Title: LOC408961 Apolipophorins in Apis mellifera [A0A7M7SQ18]

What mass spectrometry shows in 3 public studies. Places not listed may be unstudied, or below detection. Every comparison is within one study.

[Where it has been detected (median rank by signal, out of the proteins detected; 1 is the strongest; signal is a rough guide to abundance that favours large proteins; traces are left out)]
• venom: rank 4 of 450 (1 study)
• whole body: rank 9 of 1700 (1 study)
• sperm: rank 580 of 3400 (1 study)